== ADP-ribosylation factor GTPase activating protein 3 (ARFGAP3) in Equus caballus [ENSECAP00000021498] ==

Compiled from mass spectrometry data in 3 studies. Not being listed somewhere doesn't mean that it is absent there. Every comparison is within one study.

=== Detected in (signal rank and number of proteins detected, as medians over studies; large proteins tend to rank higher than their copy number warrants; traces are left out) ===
myofibroblasts  no. 1300 of 3200 (1 study)
deep digital flexor tendon  no. 2000 of 3900 (1 study)
superficial digital flexor tendon  no. 2300 of 4600 (1 study)
common digital extensor tendon  no. 2100 of 3800 (1 study)
left ventricle  no. 2600 of 4500 (1 study)
right ventricle  no. 2600 of 4600 (1 study)
left atrium  no. 2800 of 4500 (1 study)
right atrium  no. 2900 of 4800 (1 study)